## PC 14:0_18:0

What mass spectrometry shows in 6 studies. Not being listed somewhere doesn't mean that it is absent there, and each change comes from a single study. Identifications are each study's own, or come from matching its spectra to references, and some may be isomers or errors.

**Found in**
blood plasma (Homo sapiens) [1 study]
tongue (Homo sapiens) [1 study]
MCF-7 cells (Homo sapiens) [1 study]
T-47D cells (Homo sapiens) [1 study]
A549 cells (Homo sapiens) [1 study]
cultured cells (Mycoplasma mycoides) [1 study]

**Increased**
Wilson disease vs healthy [blood plasma from people]: 1.8x (n=15)

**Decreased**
Alport syndrome vs diabetic kidney disease [urine of adult human donors]: 2x (n=15)